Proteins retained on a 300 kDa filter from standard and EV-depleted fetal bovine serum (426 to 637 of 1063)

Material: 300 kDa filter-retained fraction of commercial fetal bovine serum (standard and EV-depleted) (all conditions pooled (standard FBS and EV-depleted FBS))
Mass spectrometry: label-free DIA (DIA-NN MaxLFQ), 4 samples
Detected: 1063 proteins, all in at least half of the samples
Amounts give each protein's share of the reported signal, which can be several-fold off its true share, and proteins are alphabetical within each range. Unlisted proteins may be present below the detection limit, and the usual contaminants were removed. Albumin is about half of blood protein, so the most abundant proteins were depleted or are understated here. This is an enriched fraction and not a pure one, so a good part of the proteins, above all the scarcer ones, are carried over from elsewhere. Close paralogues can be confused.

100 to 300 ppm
Alpha-actinin-1 (ACTN1): usual location: cytoplasm and cytoskeleton
Afamin (AFM): usual location: secreted
Aldehyde dehydrogenase family 16 member A1 (ALDH16A1)
Flavin reductase (NADPH) (BLVRB): usual location: cytoplasm
Adiponectin B (C1QC)
C5a anaphylatoxin receptor (C5AR1)
Calpain small subunit 1 (CAPNS1): usual location: cytoplasm and cell membrane
Cathelicidin-6 (CATHL6): usual location: secreted
T-complex protein 1 subunit gamma (CCT3): usual location: cytoplasm
Complement factor properdin (CFP)
EGF containing fibulin extracellular matrix protein 1 (EFEMP1)
Protein 4.2 (EPB42): usual location: cell membrane and cytoplasm
Coagulation factor XI (F11): usual location: secreted
Coagulation factor VIII (F8)
Lysosomal acid glucosylceramidase (GBA1): usual location: lysosome
G protein subunit alpha 13 (GNA13)
G protein subunit beta 4 (GNB4)
LIM and SH3 domain protein 1 (LASP1): usual location: cytoplasm and cell cortex
Sulfurtransferase (MPST)
Vesicle-fusing ATPase (NSF)
Poly(rC)-binding protein 1 (PCBP1): usual location: nucleus and cytoplasm
Phospholipase A2 (PLA2G2D1)
Peroxiredoxin-6 (PRDX6): usual location: cytoplasm and lysosome
Ras-related protein Rap-2 (RAP2B)
Large ribosomal subunit protein uL1 (RPL10A): usual location: cytoplasm
Large ribosomal subunit protein eL27 (RPL27): usual location: cytoplasm and cytosol
Serum amyloid A protein (SAA1): usual location: secreted
Syndecan binding protein (SDCBP)
L-selectin (SELL): usual location: cell membrane
Neutral amino acid transporter B(0) (SLC1A5): usual location: cell membrane and melanosome
Triosephosphate isomerase (TPI1): usual location: cytoplasm
Ubiquitin carboxyl-terminal hydrolase (USP5)
Zyxin (ZYX)

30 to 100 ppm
Ig-like domain-containing protein (A0A3Q1LP51)
ATP-binding cassette sub-family B member 6 (ABCB6)
Putative protein-lysine deacylase ABHD14B (ABHD14B): usual location: cytoplasm and nucleus
Angiotensin-converting enzyme 2 (ACE2): usual location: secreted and cell membrane
Low molecular weight phosphotyrosine protein phosphatase (ACP1): usual location: cytoplasm
Actin related protein 1A (ACTR1A)
Disintegrin and metalloproteinase domain-containing protein 10 (ADAM10): usual location: Golgi and cell membrane
Alcohol dehydrogenase 1C (class I), gamma polypeptide (ADH1C)
Adenylosuccinate lyase (ADSL)
Aldehyde dehydrogenase 1A1 (ALDH1A1): usual location: cytoplasm and cytosol
2-aminomuconic semialdehyde dehydrogenase (ALDH8A1): usual location: cytoplasm
THO complex subunit 4 (ALYREF): usual location: nucleus and cytoplasm
Alpha-amylase (AMY2B)
Ankyrin 1 (ANK1)
Annexin A3 (ANXA3)
Annexin A8 (ANXA8)
AP-1 complex subunit mu-2 (AP1M2): usual location: cytoplasmic vesicle and clathrin-coated vesicle membrane
Adenine phosphoribosyltransferase (APRT): usual location: cytoplasm
Arginase-1 (ARG1): usual location: cytoplasm
Actin-related protein 2/3 complex subunit 1B (ARPC1B): usual location: cytoplasm and cytoskeleton
Actin-related protein 2/3 complex subunit 4 (ARPC4): usual location: cytoplasm and cytoskeleton
Arylsulfatase G (ARSG)
NAD(P)(+)--arginine ADP-ribosyltransferase (ART4)
Argininosuccinate lyase (ASL)
Bifunctional purine biosynthesis protein ATIC (ATIC): usual location: cytoplasm and cytosol
Plasma membrane calcium-transporting ATPase 4 (ATP2B4): usual location: cell membrane and cell projection
V-type proton ATPase catalytic subunit A (ATP6V1A): usual location: cytoplasm and cytosol
Beta-2-microglobulin (B2M): usual location: secreted
Beta-1,4-galactosyltransferase 1 (B4GALT1): usual location: Golgi and cell membrane
Bactericidal permeability-increasing protein (BPI): usual location: secreted and cytoplasmic granule membrane
BPI fold-containing family B member 1 (BPIFB1): usual location: secreted
Basigin (BSG)
Complement C1q subcomponent subunit A (C1QA): usual location: secreted and cell surface
Complement C1s subcomponent (C1S): usual location: secreted and cell surface
Caldesmon 1 (CALD1)
Calpain-2 catalytic subunit (CAPN2): usual location: cytoplasm and cell membrane
F-actin-capping protein subunit alpha-1 (CAPZA1): usual location: cytoplasm and cytoskeleton
Catalase (CAT): usual location: peroxisome
CCN family member 2 (CCN2): usual location: secreted and extracellular space
T-complex protein 1 subunit epsilon (CCT5)
T-complex protein 1 subunit eta (CCT7): usual location: cytoplasm
CD151 antigen (CD151): usual location: cell membrane
CD22 molecule (CD22)
CD34 molecule (CD34)
Platelet glycoprotein 4 (CD36): usual location: cell membrane and membrane raft
Tumor necrosis factor receptor superfamily member 5 (CD40): usual location: membrane
CD93 molecule (CD93)
Cadherin-5 (CDH5): usual location: cell junction and adherens junction
Chloride intracellular channel protein 4 (CLIC4): usual location: cytoplasm and cytoskeleton
Clathrin light chain B (CLTB): usual location: cytoplasmic vesicle membrane and membrane
Collagen type XVIII alpha 1 chain (COL18A1)
Collagen type VI alpha 2 chain (COL6A2)
Collectin subfamily member 10 (COLEC10)
Collectin-11 (COLEC11): usual location: secreted
Cellular repressor of E1A stimulateds 1 (CREG1)
Cytochrome b reductase 1 (CYBRD1)
L-xylulose reductase (DCXR): usual location: membrane
Divergent protein kinase domain 2A (DIPK2A)
Eukaryotic initiation factor 4A-I (EIF4A1): usual location: cytoplasm and perinuclear region
Elastin microfibril interfacer 3 (EMILIN3)
EMAP like 2 (EML2)
Endoglin (ENG)
Coagulation factor XII (F12): usual location: secreted
Uncharacterized protein (F1MY81)
Fatty acid-binding protein, liver (FABP1): usual location: cytoplasm
Fructose-1,6-bisphosphatase 1 (FBP1)
Tyrosine-protein kinase (FGR)
Far upstream element (FUSE) binding protein 1 (FUBP1)
Glutamate--cysteine ligase regulatory subunit (GCLM)
G protein subunit alpha z (GNAZ)
Guanine nucleotide-binding protein G(I)/G(S)/G(O) subunit gamma-11 (GNG11): usual location: cell membrane
Glycerol-3-phosphate dehydrogenase [NAD(+)], cytoplasmic (GPD1): usual location: cytoplasm
Glutathione peroxidase 1 (GPX1): usual location: cytoplasm and mitochondrion
Glutathione S-transferase (GSTM3)
Porphobilinogen deaminase (HMBS): usual location: cytoplasm and cytosol
High mobility group protein B2 (HMGB2): usual location: nucleus and chromosome
Heterogeneous nuclear ribonucleoprotein K (HNRNPK): usual location: cytoplasm and nucleus
Hippocalcin-like protein 1 (HPCAL1): usual location: membrane
Heat shock 70 kDa protein 4 (HSPA4)
Intercellular adhesion molecule 3 (ICAM3): usual location: membrane
Insulin-like growth factor-binding protein 3 (IGFBP3): usual location: secreted and nucleus
Insulin-like growth factor-binding protein 4 (IGFBP4): usual location: secreted
Integrin alpha-5 (ITGA5): usual location: cell membrane and cell junction
Integrin alpha-L (ITGAL): usual location: cell membrane
Integrin subunit alpha M (ITGAM)
VWFA domain-containing protein (ITGAX)
Laminin subunit beta 1 (LAMB1)
Lysosomal associated membrane protein 2 (LAMP2)
Glutathione S-transferase LANCL1 (LANCL1): usual location: cytoplasm and cell membrane
Beta-1,3-N-acetylglucosaminyltransferase lunatic fringe (LFNG): usual location: Golgi
Uncharacterized protein (LOC100337390)
Ig-like domain-containing protein (LOC104968484)
ATP binding cassette subfamily C member 4 (LOC520016)
Complement C3 (LOC528040)
Solute carrier family 2, facilitated glucose transporter member 3 (LOC538810)
Intercellular adhesion molecule N-terminal domain-containing protein (LOC616254)
NADP-dependent oxidoreductase domain-containing protein (LOC782884)
Lipoprotein lipase (LPL): usual location: cell membrane and secreted
Lactotransferrin (LTF): usual location: secreted and cytoplasmic granule
MAM domain containing 2 (MAMDC2)
Mannose-binding protein C (MBL): usual location: secreted
Midkine (MDK)
Carbonyl reductase (NADPH) (MGC127133)
C-1-tetrahydrofolate synthase, cytoplasmic (MTHFD1)
Nicotinate phosphoribosyltransferase (NAPRT): usual location: cytoplasm and cytosol
Arylamine N-acetyltransferase 1 (NAT1): usual location: cytoplasm
Protein NDRG2 (NDRG2): usual location: cytoplasm and perinuclear region
Niban apoptosis regulator 1 (NIBAN1)
NID1 protein (NID1)
Out at first protein homolog (OAF)
Mimecan (OGN): usual location: secreted and extracellular space
Phosphoribosylaminoimidazole carboxylase, phosphoribosylaminoimidazole succinocarboxamide synthetase (PAICS)
Prenylcysteine oxidase 1 (PCYOX1): usual location: lysosome
Programmed cell death 6 interacting protein (PDCD6IP)
PDGFD protein (PDGFD)
Platelet endothelial cell adhesion molecule (PECAM1): usual location: cell membrane and membrane raft
ATP-dependent 6-phosphofructokinase (PFKP)
Pyruvate kinase (PKLR)
Putative phospholipase B-like 2 (PLBD2): usual location: lysosome
Plexin B2 (PLXNB2)
N-fatty-acyl-amino acid synthase/hydrolase PM20D1 (PM20D1): usual location: secreted
Podocalyxin (PODXL)
Serine/threonine-protein phosphatase 2A 65 kDa regulatory subunit A alpha isoform (PPP2R1A): usual location: cytoplasm and nucleus
Prolargin (PRELP): usual location: secreted and extracellular space
cAMP-dependent protein kinase catalytic subunit beta (PRKACB): usual location: cytoplasm and cell membrane
Proteasome subunit alpha type-3 (PSMA3): usual location: cytoplasm and nucleus
26S proteasome non-ATPase regulatory subunit 5 (PSMD5)
protein-tyrosine-phosphatase (PTPN12)
Ras-related protein Rab (RAB32)
RAB35 protein (RAB35)
Ras-related protein Rab-4A (RAB4A): usual location: membrane and cytoplasm
Ras-related protein Rab-5A (RAB5A): usual location: cell membrane and early endosome membrane
Ras-related protein Rab-8B (RAB8B): usual location: cell membrane and cytoplasmic vesicle
Ras-related protein Rap-1A (RAP1A): usual location: cell membrane and cytoplasm
Resistin (RETN): usual location: secreted
Ras homolog family member G (RHOG)
Arginyl aminopeptidase (RNPEP)
Large ribosomal subunit protein eL13 (RPL13): usual location: cytoplasm
Large ribosomal subunit protein eL18 (RPL18): usual location: cytoplasm and cytosol
Large ribosomal subunit protein uL23 (RPL23A): usual location: cytoplasm and nucleus
Large ribosomal subunit protein eL30 (RPL30): usual location: cytoplasm
Large ribosomal subunit protein eL36 (RPL36): usual location: cytoplasm and cytosol
Large ribosomal subunit protein uL18 (RPL5): usual location: cytoplasm and nucleus
Large ribosomal subunit protein eL6 (RPL6): usual location: cytoplasm and cytosol
Small ribosomal subunit protein eS10 (RPS10): usual location: cytoplasm and nucleus
Small ribosomal subunit protein uS3 (RPS3): usual location: cytoplasm and nucleus
Ras suppressor protein 1 (RSU1)
Protein S100 (S100A11)
Septin-2 (SEPTIN2): usual location: cytoplasm and cytoskeleton
Septin-7 (SEPTIN7): usual location: cytoplasm and chromosome
Septin 9 (SEPTIN9)
SERPINA11 protein (SERPINA11)
Serpin H1 (SERPINH1): usual location: endoplasmic reticulum
Small glutamine-rich tetratricopeptide repeat-containing protein alpha (SGTA): usual location: cytoplasm and nucleus
Shiftless antiviral inhibitor of ribosomal frameshifting protein homolog (SHFL): usual location: cytoplasm and nucleus
Urea transporter 1 (SLC14A1): usual location: cell membrane and basolateral cell membrane
Sodium-coupled neutral amino acid transporter 5 (SLC38A5): usual location: cell membrane
Choline transporter-like protein (SLC44A1)
Sodium-dependent serotonin transporter (SLC6A4): usual location: cell membrane and endomembrane system
Signal transducer and activator of transcription 3 (STAT3): usual location: cytoplasm and nucleus
Stress-induced-phosphoprotein 1 (STIP1): usual location: cytoplasm and nucleus
Syntaxin-7 (STX7): usual location: early endosome membrane
Syntaxin binding protein 3 (STXBP3)
Sulfotransferase 1A1 (SULT1A1): usual location: cytoplasm
Sushi domain containing 1 (SUSD1)
Synaptotagmin binding cytoplasmic RNA interacting protein (SYNCRIP)
Synaptotagmin like 3 (SYTL3)
Synaptotagmin like 4 (SYTL4)
Threonine--tRNA ligase 1, cytoplasmic (TARS1): usual location: cytoplasm
T-complex protein 1 subunit alpha (TCP1): usual location: cytoplasm and cytosol
Testin (TES): usual location: cytoplasm and cell junction
TFG protein (TFG)
Transforming growth factor beta-1 proprotein (TGFB1): usual location: secreted and extracellular space
Transketolase (TKT)
VASN protein (VASN)
Vanin 2 (VNN2)
14-3-3 protein beta/alpha (YWHAB): usual location: cytoplasm and melanosome
14-3-3 protein epsilon (YWHAE): usual location: nucleus and cytoplasm
14-3-3 protein gamma (YWHAG): usual location: cytoplasm and cytosol